**Metabolite changes from ACL deletion in Toxoplasma gondii with stabilised ACS**

Toxoplasma gondii tachyzoites were grown in human foreskin fibroblasts and purified from host cells by filtration before metabolite extraction. The parasites compared carry acetyl-CoA synthetase (ACS) fused to a destabilisation domain and were kept with the stabilising ligand Shield-1, so ACS is present; one line additionally lacks ATP-citrate lyase (ACL), the other cytosolic acetyl-CoA source. The comparison therefore isolates the loss of ACL while ACS can still supply acetyl-CoA.

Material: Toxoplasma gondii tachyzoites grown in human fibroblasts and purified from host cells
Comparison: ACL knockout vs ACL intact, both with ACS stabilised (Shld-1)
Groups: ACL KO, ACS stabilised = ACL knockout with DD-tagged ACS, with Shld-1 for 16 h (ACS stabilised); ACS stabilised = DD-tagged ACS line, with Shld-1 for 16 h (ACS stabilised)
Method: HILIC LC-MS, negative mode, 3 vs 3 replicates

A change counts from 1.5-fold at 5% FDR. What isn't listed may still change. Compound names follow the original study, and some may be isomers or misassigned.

Of 301 compounds compared, none was higher and 1 lower in “ACL KO, ACS stabilised” than in “ACS stabilised”.

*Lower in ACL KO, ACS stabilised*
compound,fold
"Ribose 1,5-bisphosphate",4.2-fold

Ribose 1,5-bisphosphate is a phosphorylated sugar linked to nucleotide and pentose metabolism. Its identification is putative. The knockout is a single engineered line, so a clone-specific contribution cannot be ruled out.